Title: ECE-1 – Endothelin-converting enzyme 1 in Gallus gallus [Q9DGN6]

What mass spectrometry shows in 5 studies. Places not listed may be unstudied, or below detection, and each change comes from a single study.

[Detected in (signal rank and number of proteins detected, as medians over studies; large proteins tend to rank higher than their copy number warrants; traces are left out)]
midbrain [no. 2600 of 5800 (1 study)]
bursa of Fabricius (Gallus gallus with Reticuloendotheliosis virus) [no. 3000 of 5600 (1 study)]
chondrogenic micromass culture [no. 3600 of 5900 (1 study)]
DT40 cells [no. 3700 of 6100 (1 study)]

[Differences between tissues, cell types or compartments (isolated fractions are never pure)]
Gallus gallus embryo cells | migrasomes (collagen) vs cell body | 3.4x higher (n=3)
Gallus gallus embryo cells | migrasomes (trypsin) vs cell body | 2.7x higher (n=2)